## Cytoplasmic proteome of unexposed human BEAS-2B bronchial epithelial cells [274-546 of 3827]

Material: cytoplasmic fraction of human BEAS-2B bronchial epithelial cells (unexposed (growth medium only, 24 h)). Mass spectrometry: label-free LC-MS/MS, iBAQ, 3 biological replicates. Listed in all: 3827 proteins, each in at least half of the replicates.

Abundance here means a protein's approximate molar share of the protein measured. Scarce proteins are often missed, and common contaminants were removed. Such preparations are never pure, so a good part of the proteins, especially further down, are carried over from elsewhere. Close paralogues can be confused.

* YWHAH – 14-3-3 protein eta: 750 ppm
* PFKP – ATP-dependent 6-phosphofructokinase, platelet type: 740 ppm, annotated in: cytoplasm
* GOT2 – Aspartate aminotransferase, mitochondrial: 730 ppm, annotated in: mitochondrion and cell membrane
* PABPC1 – Polyadenylate-binding protein 1: 730 ppm, annotated in: cytoplasm and stress granule
* HLA-A – HLA class I histocompatibility antigen, A alpha chain: 720 ppm, annotated in: cell membrane and endoplasmic reticulum
* PDLIM1 – PDZ and LIM domain protein 1: 710 ppm, annotated in: cytoplasm and cytoskeleton
* ALDOC – Fructose-bisphosphate aldolase C: 710 ppm
* HNRNPU – Heterogeneous nuclear ribonucleoprotein U: 700 ppm, annotated in: nucleus and chromosome
* SSR4 – Translocon-associated protein subunit delta: 700 ppm, annotated in: endoplasmic reticulum
* NUDT5 – ADP-sugar pyrophosphatase: 690 ppm, annotated in: nucleus
* ATP5MG – ATP synthase F(0) complex subunit g, mitochondrial: 680 ppm, annotated in: mitochondrion
* SERBP1 – SERPINE1 mRNA-binding protein 1: 680 ppm, annotated in: cytoplasm and nucleus
* EIF2S1 – Eukaryotic translation initiation factor 2 subunit 1: 680 ppm, annotated in: cytoplasm and stress granule
* EZR – Ezrin: 670 ppm, annotated in: apical cell membrane and cell projection
* CAVIN1 – Caveolae-associated protein 1: 670 ppm, annotated in: membrane and caveola
* SKP1 – S-phase kinase-associated protein 1: 670 ppm
* DDOST – Dolichyl-diphosphooligosaccharide--protein glycosyltransferase 48 kDa subunit: 670 ppm, annotated in: endoplasmic reticulum
* ANP32B – Acidic leucine-rich nuclear phosphoprotein 32 family member B: 670 ppm, annotated in: nucleus and cytoplasm
* PSMC5 – 26S proteasome regulatory subunit 8: 670 ppm, annotated in: cytoplasm and nucleus
* AKR1B1 – Aldo-keto reductase family 1 member B1: 660 ppm, annotated in: cytoplasm
* ANP32E – Acidic leucine-rich nuclear phosphoprotein 32 family member E: 660 ppm, annotated in: cytoplasm and nucleus
* RARS1 – Arginine--tRNA ligase, cytoplasmic: 640 ppm, annotated in: cytoplasm and cytosol
* PSMD11 – 26S proteasome non-ATPase regulatory subunit 11: 640 ppm, annotated in: nucleus and cytoplasm
* CYGB – Cytoglobin: 640 ppm, annotated in: cytoplasm and nucleus
* ARPC4 – Actin-related protein 2/3 complex subunit 4: 640 ppm, annotated in: cytoplasm and cytoskeleton
* FKBP4 – Peptidyl-prolyl cis-trans isomerase FKBP4: 630 ppm, annotated in: cytoplasm and cytosol
* CS – Citrate synthase, mitochondrial: 630 ppm, annotated in: mitochondrion
* HMGCS1 – Hydroxymethylglutaryl-CoA synthase, cytoplasmic: 630 ppm, annotated in: cytoplasm
* ALDH7A1 – Alpha-aminoadipic semialdehyde dehydrogenase: 620 ppm, annotated in: cytoplasm and cytosol
* NPEPPS – Puromycin-sensitive aminopeptidase: 620 ppm, annotated in: cytoplasm and cytosol
* SEC22B – Vesicle-trafficking protein SEC22b: 620 ppm, annotated in: endoplasmic reticulum and Golgi
* PSMA4 – Proteasome subunit alpha type-4: 610 ppm, annotated in: cytoplasm and nucleus
* FDPS – Farnesyl pyrophosphate synthase: 610 ppm, annotated in: cytoplasm
* RAD23B – UV excision repair protein RAD23 homolog B: 610 ppm, annotated in: nucleus and cytoplasm
* SLC33A1 – Acetyl-coenzyme A transporter 1: 610 ppm, annotated in: endoplasmic reticulum
* HYOU1 – Hypoxia up-regulated protein 1: 610 ppm, annotated in: endoplasmic reticulum
* STOM – Stomatin: 600 ppm, annotated in: cell membrane and cytoplasm
* NAPA – Alpha-soluble NSF attachment protein: 600 ppm, annotated in: cell membrane
* LRPPRC – Leucine-rich PPR motif-containing protein, mitochondrial: 590 ppm, annotated in: mitochondrion and nucleus
* RPL32 – Large ribosomal subunit protein eL32: 590 ppm, annotated in: cytoplasm
* COX4I1 – Cytochrome c oxidase subunit 4 isoform 1, mitochondrial: 590 ppm, annotated in: mitochondrion
* ATIC – Bifunctional purine biosynthesis protein ATIC: 590 ppm, annotated in: cytoplasm and cytosol
* ANXA11 – Annexin A11: 590 ppm, annotated in: cytoplasm and melanosome
* BCAP31 – B-cell receptor-associated protein 31: 590 ppm, annotated in: endoplasmic reticulum
* TGM2 – Protein-glutamine gamma-glutamyltransferase 2: 590 ppm, annotated in: cytoplasm and cytosol
* EIF2S3/EIF2S3B – Eukaryotic translation initiation factor 2 subunit 3: 590 ppm, annotated in: cytoplasm and cytosol
* PSME3 – Proteasome activator complex subunit 3: 580 ppm, annotated in: nucleus and cytoplasm
* PRDX3 – Thioredoxin-dependent peroxide reductase, mitochondrial: 580 ppm, annotated in: mitochondrion and cytoplasm
* CAPRIN1 – Caprin-1: 580 ppm, annotated in: cytoplasm and cytoplasmic ribonucleoprotein granule
* PDAP1 – 28 kDa heat- and acid-stable phosphoprotein: 580 ppm
* EIF3E – Eukaryotic translation initiation factor 3 subunit E: 570 ppm, annotated in: cytoplasm and nucleus
* PRMT1 – Protein arginine N-methyltransferase 1: 570 ppm, annotated in: nucleus and nucleoplasm
* HARS1 – Histidine--tRNA ligase, cytoplasmic: 570 ppm, annotated in: cytoplasm
* PSMC2 – 26S proteasome regulatory subunit 7: 570 ppm, annotated in: cytoplasm
* ARF4 – ADP-ribosylation factor 4: 570 ppm, annotated in: Golgi and membrane
* ELOB – Elongin-B: 560 ppm, annotated in: nucleus
* EIF3F – Eukaryotic translation initiation factor 3 subunit F: 560 ppm, annotated in: cytoplasm
* SERPINH1 – Serpin H1: 560 ppm, annotated in: endoplasmic reticulum
* CBX3 – Chromobox protein homolog 3: 560 ppm, annotated in: nucleus
* SFXN1 – Sideroflexin-1: 550 ppm, annotated in: mitochondrion
* TRIM28 – Transcription intermediary factor 1-beta: 550 ppm, annotated in: nucleus
* TLN1 – Talin-1: 550 ppm, annotated in: cell projection and ruffle membrane
* CAPG – Macrophage-capping protein: 550 ppm, annotated in: nucleus and cytoplasm
* APEX1 – DNA repair nuclease/redox regulator APEX1: 550 ppm, annotated in: nucleus and nucleolus
* STOML2 – Stomatin-like protein 2, mitochondrial: 550 ppm, annotated in: cell membrane and mitochondrion
* SAR1B – Small COPII coat GTPase SAR1B: 540 ppm, annotated in: endoplasmic reticulum and Golgi
* PSMA1 – Proteasome subunit alpha type-1: 540 ppm, annotated in: cytoplasm and nucleus
* SSR1 – Translocon-associated protein subunit alpha: 540 ppm, annotated in: endoplasmic reticulum
* RPS15 – Small ribosomal subunit protein uS19: 540 ppm, annotated in: cytoplasm
* SNRPD3 – Small nuclear ribonucleoprotein Sm D3: 540 ppm, annotated in: cytoplasm and cytosol
* SHMT2 – Serine hydroxymethyltransferase, mitochondrial: 540 ppm, annotated in: mitochondrion and cytoplasm
* RPS12 – Small ribosomal subunit protein eS12: 540 ppm, annotated in: cytoplasm and nucleus
* COX6C – Cytochrome c oxidase subunit 6C: 540 ppm, annotated in: mitochondrion
* VAT1 – Synaptic vesicle membrane protein VAT-1 homolog: 540 ppm, annotated in: cytoplasm and mitochondrion
* RAB2A – Ras-related protein Rab-2A: 540 ppm, annotated in: endoplasmic reticulum and melanosome
* NNMT – Nicotinamide N-methyltransferase: 530 ppm, annotated in: cytoplasm
* RUVBL2 – RuvB-like 2: 530 ppm, annotated in: nucleus and nucleoplasm
* CKB – Creatine kinase B-type: 530 ppm, annotated in: cytoplasm and cytosol
* CBR1 – Carbonyl reductase [NADPH] 1: 530 ppm, annotated in: cytoplasm
* ACTR2 – Actin-related protein 2: 530 ppm, annotated in: cytoplasm and cytoskeleton
* HNRNPD – Heterogeneous nuclear ribonucleoprotein D0: 520 ppm, annotated in: nucleus and cytoplasm
* ATP5PB – ATP synthase peripheral stalk subunit b, mitochondrial: 520 ppm, annotated in: mitochondrion
* PSMA2 – Proteasome subunit alpha type-2: 520 ppm, annotated in: cytoplasm and nucleus
* CPNE1 – Copine-1: 520 ppm, annotated in: nucleus and cytoplasm
* TMED9 – Transmembrane emp24 domain-containing protein 9: 520 ppm, annotated in: endoplasmic reticulum and Golgi
* ELOC – Elongin-C: 520 ppm, annotated in: nucleus
* ATP5PO – ATP synthase peripheral stalk subunit OSCP, mitochondrial: 510 ppm, annotated in: mitochondrion
* CD9 – CD9 antigen: 510 ppm, annotated in: cell membrane and membrane
* MCM7 – DNA replication licensing factor MCM7: 510 ppm, annotated in: nucleus and chromosome
* PYGB – Glycogen phosphorylase, brain form: 510 ppm
* FDFT1 – Squalene synthase: 510 ppm, annotated in: endoplasmic reticulum
* VCL – Vinculin: 500 ppm, annotated in: cell membrane and cell junction
* MTHFD1 – C-1-tetrahydrofolate synthase, cytoplasmic: 500 ppm, annotated in: cytoplasm
* BAX – Apoptosis regulator BAX: 500 ppm, annotated in: mitochondrion and cytoplasm
* RPL28 – Large ribosomal subunit protein eL28: 500 ppm, annotated in: cytoplasm
* MCM2 – DNA replication licensing factor MCM2: 500 ppm, annotated in: nucleus and chromosome
* PDCD6IP – Programmed cell death 6-interacting protein: 500 ppm, annotated in: cytoplasm and cytosol
* PLIN3 – Perilipin-3: 500 ppm, annotated in: lipid droplet and endosome membrane
* STRAP – Serine-threonine kinase receptor-associated protein: 500 ppm, annotated in: cytoplasm and nucleus
* TPM4 – Tropomyosin alpha-4 chain: 500 ppm, annotated in: cytoplasm and cytoskeleton
* APMAP – Adipocyte plasma membrane-associated protein: 490 ppm, annotated in: membrane
* ACOT7 – Cytosolic acyl coenzyme A thioester hydrolase: 490 ppm, annotated in: cytoplasm and cytosol
* ITGB1 – Integrin beta-1: 490 ppm, annotated in: cell membrane and cell projection
* SYNCRIP – Heterogeneous nuclear ribonucleoprotein Q: 490 ppm, annotated in: cytoplasm and microsome
* DDX3X – ATP-dependent RNA helicase DDX3X: 490 ppm, annotated in: cell membrane and nucleus
* EIF3B – Eukaryotic translation initiation factor 3 subunit B: 490 ppm, annotated in: cytoplasm and stress granule
* G3BP1 – Ras GTPase-activating protein-binding protein 1: 490 ppm, annotated in: cytoplasm and cytosol
* EIF2S2 – Eukaryotic translation initiation factor 2 subunit 2: 490 ppm, annotated in: cytoplasm and cytosol
* SMAP – Small acidic protein: 480 ppm
* HSPB1 – Heat shock protein beta-1: 480 ppm, annotated in: cytoplasm and nucleus
* FLNB – Filamin-B: 480 ppm, annotated in: cytoplasm and cell cortex
* SNRPE – Small nuclear ribonucleoprotein E: 480 ppm, annotated in: cytoplasm and cytosol
* EIF4A3 – Eukaryotic initiation factor 4A-III: 480 ppm, annotated in: nucleus and cytoplasm
* BLVRA – Biliverdin reductase A: 480 ppm, annotated in: cytoplasm and cytosol
* CKAP4 – Cytoskeleton-associated protein 4: 480 ppm, annotated in: endoplasmic reticulum and cell membrane
* SNX2 – Sorting nexin-2: 480 ppm, annotated in: early endosome membrane and cell projection
* ARPC2 – Actin-related protein 2/3 complex subunit 2: 470 ppm, annotated in: cytoplasm and cytoskeleton
* GNAI2 – Guanine nucleotide-binding protein G(i) subunit alpha-2: 470 ppm, annotated in: cytoplasm and cytoskeleton
* HADHA – Trifunctional enzyme subunit alpha, mitochondrial: 470 ppm, annotated in: mitochondrion
* SND1 – Staphylococcal nuclease domain-containing protein 1: 470 ppm, annotated in: cytoplasm and nucleus
* MAPRE1 – Microtubule-associated protein RP/EB family member 1: 470 ppm, annotated in: cytoplasm and cytoskeleton
* CTTN – Src substrate cortactin: 470 ppm, annotated in: cytoplasm and cytoskeleton
* AARS1 – Alanine--tRNA ligase, cytoplasmic: 470 ppm, annotated in: cytoplasm and nucleus
* GSN – Gelsolin: 470 ppm, annotated in: cytoplasm and cytoskeleton
* OTUB1 – Ubiquitin thioesterase OTUB1: 470 ppm, annotated in: cytoplasm
* RRM2 – Ribonucleoside-diphosphate reductase subunit M2: 470 ppm, annotated in: cytoplasm and nucleus
* NARS1 – Asparagine--tRNA ligase, cytoplasmic: 470 ppm, annotated in: cytoplasm
* BTF3 – Transcription factor BTF3: 460 ppm, annotated in: cytoplasm and nucleus
* HNRNPH1 – Heterogeneous nuclear ribonucleoprotein H: 460 ppm, annotated in: nucleus and nucleoplasm
* PSMD13 – 26S proteasome non-ATPase regulatory subunit 13: 460 ppm
* PSMD6 – 26S proteasome non-ATPase regulatory subunit 6: 460 ppm
* HSD17B12 – Very-long-chain 3-oxoacyl-CoA reductase: 460 ppm, annotated in: endoplasmic reticulum
* EIF3L – Eukaryotic translation initiation factor 3 subunit L: 460 ppm, annotated in: cytoplasm
* ERGIC1 – Endoplasmic reticulum-Golgi intermediate compartment protein 1: 460 ppm, annotated in: endoplasmic reticulum and Golgi
* PPP1CA – Serine/threonine-protein phosphatase PP1-alpha catalytic subunit: 460 ppm, annotated in: cytoplasm and nucleus
* FH – Fumarate hydratase, mitochondrial: 460 ppm, annotated in: mitochondrion and cytoplasm
* RPS28 – Small ribosomal subunit protein eS28: 460 ppm, annotated in: cytoplasm and cytosol
* MPDU1 – Mannose-P-dolichol utilization defect 1 protein: 460 ppm, annotated in: membrane
* RRBP1 – Ribosome-binding protein 1: 460 ppm, annotated in: endoplasmic reticulum
* IDH1 – Isocitrate dehydrogenase [NADP] cytoplasmic: 460 ppm, annotated in: cytoplasm and cytosol
* HSD17B10 – 3-hydroxyacyl-CoA dehydrogenase type-2: 450 ppm, annotated in: mitochondrion
* ARL6IP5 – PRA1 family protein 3: 450 ppm, annotated in: endoplasmic reticulum and cell membrane
* PTGR1 – Prostaglandin reductase 1: 450 ppm, annotated in: cytoplasm
* PSMB5 – Proteasome subunit beta type-5: 450 ppm, annotated in: cytoplasm and nucleus
* TFRC – Transferrin receptor protein 1: 450 ppm, annotated in: cell membrane and melanosome
* XPO1 – Exportin-1: 450 ppm, annotated in: cytoplasm and nucleus
* PPP2CA/PPP2CB – Serine/threonine-protein phosphatase 2A catalytic subunit alpha isoform: 450 ppm, annotated in: cytoplasm and nucleus
* TSN – Translin: 450 ppm, annotated in: cytoplasm and nucleus
* CDK1 – Cyclin-dependent kinase 1: 440 ppm, annotated in: nucleus and cytoplasm
* MCM3 – DNA replication licensing factor MCM3: 440 ppm, annotated in: nucleus and chromosome
* PPA1 – Inorganic pyrophosphatase: 440 ppm, annotated in: cytoplasm
* UBE2K – Ubiquitin-conjugating enzyme E2 K: 440 ppm, annotated in: cytoplasm
* EIF3I – Eukaryotic translation initiation factor 3 subunit I: 440 ppm, annotated in: cytoplasm
* PSMC1 – 26S proteasome regulatory subunit 4: 440 ppm, annotated in: cytoplasm and nucleus
* DYNC1I2 – Cytoplasmic dynein 1 intermediate chain 2: 440 ppm, annotated in: cytoplasm and cytoskeleton
* SH3BGRL3 – SH3 domain-binding glutamic acid-rich-like protein 3: 440 ppm, annotated in: cytoplasm and cytosol
* GLRX3 – Glutaredoxin-3: 430 ppm, annotated in: cytoplasm and cytosol
* HSPH1 – Heat shock protein 105 kDa: 430 ppm, annotated in: cytoplasm
* COPZ1 – Coatomer subunit zeta-1: 430 ppm, annotated in: cytoplasm and Golgi
* ETFB – Electron transfer flavoprotein subunit beta: 430 ppm, annotated in: mitochondrion
* ECHS1 – Enoyl-CoA hydratase, mitochondrial: 430 ppm, annotated in: mitochondrion
* EIF3J – Eukaryotic translation initiation factor 3 subunit J: 430 ppm, annotated in: cytoplasm
* H4C1 – Histone H4: 430 ppm, annotated in: nucleus and chromosome
* FSCN1 – Fascin: 430 ppm, annotated in: cytoplasm and cytosol
* SURF4 – Surfeit locus protein 4: 420 ppm, annotated in: endoplasmic reticulum and Golgi
* CLIC4 – Chloride intracellular channel protein 4: 420 ppm, annotated in: cytoplasm and cytoskeleton
* SQOR – Sulfide:quinone oxidoreductase, mitochondrial: 420 ppm, annotated in: mitochondrion
* HM13 – Signal peptide peptidase: 420 ppm, annotated in: endoplasmic reticulum and membrane
* EMD – Emerin: 420 ppm, annotated in: nucleus
* ACTR3 – Actin-related protein 3: 420 ppm, annotated in: cytoplasm and cytoskeleton
* CHMP4B – Charged multivesicular body protein 4b: 420 ppm, annotated in: cytoplasm and cytosol
* TPM3 – Tropomyosin alpha-3 chain: 420 ppm, annotated in: cytoplasm and cytoskeleton
* SAR1A – Small COPII coat GTPase SAR1A: 420 ppm, annotated in: endoplasmic reticulum and Golgi
* PSMC4 – 26S proteasome regulatory subunit 6B: 410 ppm, annotated in: cytoplasm and nucleus
* VPS35 – Vacuolar protein sorting-associated protein 35: 410 ppm, annotated in: cytoplasm and membrane
* RBM8A – RNA-binding protein 8A: 410 ppm, annotated in: nucleus and cytoplasm
* MCM6 – DNA replication licensing factor MCM6: 410 ppm, annotated in: nucleus and chromosome
* UQCRC2 – Cytochrome b-c1 complex subunit 2, mitochondrial: 410 ppm, annotated in: mitochondrion
* CYB5R3 – NADH-cytochrome b5 reductase 3: 410 ppm, annotated in: endoplasmic reticulum and mitochondrion
* NASP – Nuclear autoantigenic sperm protein: 410 ppm, annotated in: cytoplasm and nucleus
* RAB29 – Ras-related protein Rab-7L1: 400 ppm, annotated in: cell membrane and cytoplasm
* PNP – Purine nucleoside phosphorylase: 400 ppm, annotated in: cytoplasm
* KARS1 – Lysine--tRNA ligase: 400 ppm, annotated in: cytoplasm and cytosol
* AHSA1 – Activator of 90 kDa heat shock protein ATPase homolog 1: 400 ppm, annotated in: cytoplasm and cytosol
* CACYBP – Calcyclin-binding protein: 400 ppm, annotated in: nucleus and cytoplasm
* CSNK2A1/CSNK2A3 – Casein kinase II subunit alpha: 400 ppm, annotated in: nucleus
* PRDX5 – Peroxiredoxin-5, mitochondrial: 400 ppm, annotated in: mitochondrion and cytoplasm
* CYCS – Cytochrome c: 400 ppm, annotated in: mitochondrion
* DTYMK – Thymidylate kinase: 400 ppm
* SDCBP – Syntenin-1: 390 ppm, annotated in: cell junction and focal adhesion
* VDAC3 – Non-selective voltage-gated ion channel VDAC3: 390 ppm, annotated in: mitochondrion and membrane
* EIF3A – Eukaryotic translation initiation factor 3 subunit A: 390 ppm, annotated in: cytoplasm
* REEP5 – Receptor expression-enhancing protein 5: 390 ppm, annotated in: endoplasmic reticulum and sarcoplasmic reticulum membrane
* RUVBL1 – RuvB-like 1: 390 ppm, annotated in: nucleus and nucleoplasm
* PSMD4 – 26S proteasome non-ATPase regulatory subunit 4: 390 ppm
* MCM5 – DNA replication licensing factor MCM5: 390 ppm, annotated in: nucleus and chromosome
* EIF3K – Eukaryotic translation initiation factor 3 subunit K: 390 ppm, annotated in: nucleus and cytoplasm
* GOT1 – Aspartate aminotransferase, cytoplasmic: 390 ppm, annotated in: cytoplasm
* ACADVL – Very long-chain specific acyl-CoA dehydrogenase, mitochondrial: 390 ppm, annotated in: mitochondrion
* LTA4H – Leukotriene A-4 hydrolase: 390 ppm, annotated in: cytoplasm
* HADHB – Trifunctional enzyme subunit beta, mitochondrial: 380 ppm, annotated in: mitochondrion and endoplasmic reticulum
* PEBP1 – Phosphatidylethanolamine-binding protein 1: 380 ppm, annotated in: cytoplasm
* ERP29 – Endoplasmic reticulum resident protein 29: 380 ppm, annotated in: endoplasmic reticulum and melanosome
* SCAMP3 – Secretory carrier-associated membrane protein 3: 380 ppm, annotated in: membrane
* WDR1 – WD repeat-containing protein 1: 380 ppm, annotated in: cytoplasm and cytoskeleton
* MCM4 – DNA replication licensing factor MCM4: 380 ppm, annotated in: nucleus and chromosome
* PDXK – Pyridoxal kinase: 380 ppm, annotated in: cytoplasm and cytosol
* ARCN1 – Coatomer subunit delta: 380 ppm, annotated in: cytoplasm and Golgi
* LAMP1 – Lysosome-associated membrane glycoprotein 1: 380 ppm, annotated in: lysosome and endosome membrane
* PHGDH – D-3-phosphoglycerate dehydrogenase: 370 ppm
* TRAP1 – Heat shock protein 75 kDa, mitochondrial: 370 ppm, annotated in: mitochondrion
* RANGAP1 – Ran GTPase-activating protein 1: 370 ppm, annotated in: cytoplasm and nucleus
* PYGL – Glycogen phosphorylase, liver form: 370 ppm, annotated in: cytoplasm and cytosol
* TMED10 – Transmembrane emp24 domain-containing protein 10: 370 ppm, annotated in: endoplasmic reticulum and Golgi
* ACTR1A – Alpha-centractin: 370 ppm, annotated in: cytoplasm and cytoskeleton
* RNH1 – Ribonuclease inhibitor: 370 ppm, annotated in: cytoplasm and nucleus
* ATP2A2 – Sarcoplasmic/endoplasmic reticulum calcium ATPase 2: 370 ppm, annotated in: endoplasmic reticulum and sarcoplasmic reticulum membrane
* IKBIP – Inhibitor of nuclear factor kappa-B kinase-interacting protein: 370 ppm, annotated in: endoplasmic reticulum
* EIF4H – Eukaryotic translation initiation factor 4H: 370 ppm, annotated in: cytoplasm and perinuclear region
* RRM1 – Ribonucleoside-diphosphate reductase large subunit: 370 ppm, annotated in: cytoplasm
* COX7A2 – Cytochrome c oxidase subunit 7A2, mitochondrial: 370 ppm, annotated in: mitochondrion
* TARS1 – Threonine--tRNA ligase 1, cytoplasmic: 370 ppm, annotated in: cytoplasm
* GART – Trifunctional purine biosynthetic protein adenosine-3: 370 ppm
* NSDHL – Sterol-4-alpha-carboxylate 3-dehydrogenase, decarboxylating: 360 ppm, annotated in: endoplasmic reticulum and lipid droplet
* CAPN2 – Calpain-2 catalytic subunit: 360 ppm, annotated in: cytoplasm and cell membrane
* PSMB6 – Proteasome subunit beta type-6: 360 ppm, annotated in: cytoplasm and nucleus
* TBCA – Tubulin-specific chaperone A: 360 ppm, annotated in: cytoplasm and cytoskeleton
* ATP5F1D – ATP synthase F(1) complex subunit delta, mitochondrial: 360 ppm, annotated in: mitochondrion
* PSMD12 – 26S proteasome non-ATPase regulatory subunit 12: 350 ppm
* ANXA3 – Annexin A3: 350 ppm
* SDHA – Succinate dehydrogenase [ubiquinone] flavoprotein subunit, mitochondrial: 350 ppm, annotated in: mitochondrion
* MAP4 – Microtubule-associated protein 4: 350 ppm, annotated in: cytoplasm and cytoskeleton
* EIF3C/EIF3CL – Eukaryotic translation initiation factor 3 subunit C: 350 ppm, annotated in: cytoplasm
* SLC7A5 – Large neutral amino acids transporter small subunit 1: 350 ppm, annotated in: apical cell membrane and cell membrane
* NSFL1C – NSFL1 cofactor p47: 350 ppm, annotated in: nucleus and Golgi
* ACSL3 – Fatty acid CoA ligase Acsl3: 350 ppm, annotated in: mitochondrion and peroxisome
* CAPN1 – Calpain-1 catalytic subunit: 350 ppm, annotated in: cytoplasm and cell membrane
* HSPE1 – 10 kDa heat shock protein, mitochondrial: 350 ppm, annotated in: mitochondrion
* PRKAR1A – cAMP-dependent protein kinase type I-alpha regulatory subunit: 350 ppm, annotated in: cell membrane
* KCTD12 – BTB/POZ domain-containing protein KCTD12: 350 ppm, annotated in: presynaptic cell membrane and postsynaptic cell membrane
* TFG – Protein TFG: 350 ppm, annotated in: endoplasmic reticulum
* GET3 – ATPase GET3: 350 ppm, annotated in: cytoplasm and endoplasmic reticulum
* DCTN2 – Dynactin subunit 2: 340 ppm, annotated in: cytoplasm and cytoskeleton
* PSMD3 – 26S proteasome non-ATPase regulatory subunit 3: 340 ppm
* USP14 – Ubiquitin carboxyl-terminal hydrolase 14: 340 ppm, annotated in: cytoplasm and cell membrane
* ETF1 – Eukaryotic peptide chain release factor subunit 1: 340 ppm, annotated in: cytoplasm
* HDLBP – Vigilin: 340 ppm, annotated in: cytoplasm and nucleus
* TMEM109 – Voltage-gated monoatomic cation channel TMEM109: 340 ppm, annotated in: nucleus and endoplasmic reticulum
* CAND1 – Cullin-associated NEDD8-dissociated protein 1: 340 ppm, annotated in: cytoplasm and nucleus
* DARS1 – Aspartate--tRNA ligase, cytoplasmic: 340 ppm, annotated in: cytoplasm and cytosol
* IDI1 – Isopentenyl-diphosphate Delta-isomerase 1: 340 ppm, annotated in: peroxisome
* SH3GL1 – Endophilin-A2: 340 ppm, annotated in: cytoplasm and early endosome membrane
* SNRPF – Small nuclear ribonucleoprotein F: 340 ppm, annotated in: cytoplasm and cytosol
* PGRMC2 – Membrane-associated progesterone receptor component 2: 340 ppm, annotated in: membrane and nucleus
* APEH – Acylamino-acid-releasing enzyme: 340 ppm, annotated in: cytoplasm
* LARS1 – Leucine--tRNA ligase, cytoplasmic: 340 ppm, annotated in: cytoplasm
* TXNL1 – Thioredoxin-like protein 1: 340 ppm, annotated in: cytoplasm and nucleus
* TMX1 – Thioredoxin-related transmembrane protein 1: 340 ppm, annotated in: endoplasmic reticulum and mitochondrion
* ANXA7 – Annexin A7: 340 ppm
* PSMC3 – 26S proteasome regulatory subunit 6A: 330 ppm, annotated in: cytoplasm and nucleus
* BZW1 – eIF5-mimic protein 2: 330 ppm
* PCBP1 – Poly(rC)-binding protein 1: 330 ppm, annotated in: nucleus and cytoplasm
* NACA – Nascent polypeptide-associated complex subunit alpha, muscle-specific form: 330 ppm, annotated in: cytoplasm and nucleus
* CMPK1 – UMP-CMP kinase: 330 ppm, annotated in: nucleus and cytoplasm
* LMAN2 – Vesicular integral-membrane protein VIP36: 330 ppm, annotated in: endoplasmic reticulum and Golgi
* GLO1 – Lactoylglutathione lyase: 330 ppm
* HNRNPA2B1 – Heterogeneous nuclear ribonucleoproteins A2/B1: 330 ppm, annotated in: nucleus and nucleoplasm
* AP2S1 – AP-2 complex subunit sigma: 330 ppm, annotated in: cell membrane and membrane
* DHCR7 – 7-dehydrocholesterol reductase: 330 ppm, annotated in: endoplasmic reticulum
* FEN1 – Flap endonuclease 1: 330 ppm, annotated in: nucleus and nucleolus
* CNDP2 – Cytosolic non-specific dipeptidase: 330 ppm, annotated in: cytoplasm
* FADS2 – Acyl-CoA 6-desaturase: 320 ppm, annotated in: endoplasmic reticulum
* SLC25A11 – Mitochondrial 2-oxoglutarate/malate carrier protein: 320 ppm, annotated in: mitochondrion